## Toxoplasma gondii TGGT1_243730 (rhoptry protein ROP9)

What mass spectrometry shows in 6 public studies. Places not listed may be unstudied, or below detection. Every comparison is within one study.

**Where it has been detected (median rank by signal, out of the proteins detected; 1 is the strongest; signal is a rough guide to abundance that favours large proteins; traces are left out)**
• tachyzoites | #100 of 4400 (3 studies, 93 to 180)
• cultured cells | #150 of 2600 (1 study)

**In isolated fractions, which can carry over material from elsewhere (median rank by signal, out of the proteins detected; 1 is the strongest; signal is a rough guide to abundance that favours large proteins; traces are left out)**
• tachyzoites, secreted proteins | #14 of 610 (1 study)
• tachyzoites, vesicle-depleted supernatant | #24 of 510 (1 study)

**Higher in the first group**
• cultured human cells | Toxoplasma gondii infection vs uninfected | quantified only in infected (n=6)
• Toxoplasma gondii GT1 tachyzoites purified from infected human foreskin fibroblast cultures | iron depletion (deferoxamine) vs control | 1.5-fold (n=3)

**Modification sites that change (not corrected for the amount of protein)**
• S85 phosphorylation (TGGT1_243730): extracellular RH ΔKu80 Toxoplasma gondii tachyzoites harvested from human foreskin fibroblast cultures | RON13 knock-down complemented with wild-type RON13 vs complemented with catalytically dead RON13 | 11-fold higher (n=4)
• S85 phosphorylation (TGGT1_243730): extracellular RH ΔKu80 Toxoplasma gondii tachyzoites harvested from human foreskin fibroblast cultures | wild-type RON13 complementation vs RON13 knock-down | 9.5-fold higher (n=4)